**PS 42:10**

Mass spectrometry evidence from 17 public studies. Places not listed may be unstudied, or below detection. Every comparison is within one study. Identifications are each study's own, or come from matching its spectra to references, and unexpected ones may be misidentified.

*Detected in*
  kidney (Mus musculus) | 3 studies
  liver (Mus musculus) | 3 studies
  skeletal muscle (Mus musculus) | 3 studies
  retina (Mus musculus) | 3 studies
  sciatic nerve (Mus musculus) | 3 studies
  brain (Mus musculus) | 2 studies
  cerebral cortex (Mus musculus) | 2 studies
  skeletal muscle (Danio rerio) | 1 study
  BT-549 cells (Homo sapiens) | 1 study
  glioblastoma stem cells (Homo sapiens) | 1 study
  adrenal gland (Mus musculus) | 1 study
  brown adipose tissue (Mus musculus) | 1 study
  testis (Mus musculus) | 1 study
  blood plasma (Mus musculus) | 1 study
  dorsal root ganglion (Mus musculus) | 1 study
  cerebellum (Mus musculus) | 1 study
  hippocampus (Mus musculus) | 1 study
  hypothalamus (Mus musculus) | 1 study
  medulla (Mus musculus) | 1 study
  midbrain (Mus musculus) | 1 study
  olfactory bulb (Mus musculus) | 1 study
  pons (Mus musculus) | 1 study
  thalamus (Mus musculus) | 1 study
  basal ganglia (Mus musculus) | 1 study
  spinal cord (Mus musculus) | 1 study
  blood serum (Mus musculus) | 1 study
  heart (Mus musculus) | 1 study
  cultured cells (Trypanosoma brucei brucei) | 1 study

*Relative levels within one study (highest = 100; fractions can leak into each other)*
  Mus musculus: cerebral cortex 100, hippocampus 95, hypothalamus 84, thalamus 69, down to pons 38

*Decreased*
  blood plasma of mice | db/db diabetic vs db/m control | 5x (n=5)
  brain of 8-10 week old male C57BL/6J mice | Fads2 knockout vs wild type | 3x (n=3)
  cultured bloodstream-form Trypanosoma brucei brucei strain 427 cells | MMV688279 (0.5 µM, 5 h) vs DMSO | 1.8x (n=4)
  cultured bloodstream-form Trypanosoma brucei brucei strain 427 cells | MMV688776 (0.5 µM, 5 h) vs DMSO | 1.8x (n=3)
  cultured bloodstream-form Trypanosoma brucei brucei strain 427 cells | MMV688797 (0.5 µM, 5 h) vs DMSO | 1.8x (n=4)
  cultured bloodstream-form Trypanosoma brucei brucei strain 427 cells | MMV689028 (0.5 µM, 5 h) vs DMSO | 1.8x (n=4)
  cultured bloodstream-form Trypanosoma brucei brucei strain 427 cells | MMV689029 (0.5 µM, 5 h) vs DMSO | 1.9x (n=4)
  human RKI1 patient-derived glioblastoma stem cells | CMPD1 (25 µM, 14 days) persister cells vs untreated parent cells | 4.1x (n=3)
  kidney of 8-10 week old male C57BL/6J mice | Fads2 knockout vs wild type | 2.2x (n=3)
  liver of 8-10 week old male C57BL/6J mice | Fads2 knockout vs wild type | 2.9x (n=3)

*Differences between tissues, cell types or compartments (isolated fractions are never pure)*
  brain regions of 92-week-old wild-type C57BL/6N mice | cerebellum vs cerebral cortex | 1.8x lower (n=16)
  brain regions of 92-week-old wild-type C57BL/6N mice | olfactory bulb vs cerebral cortex | 1.6x lower (n=15)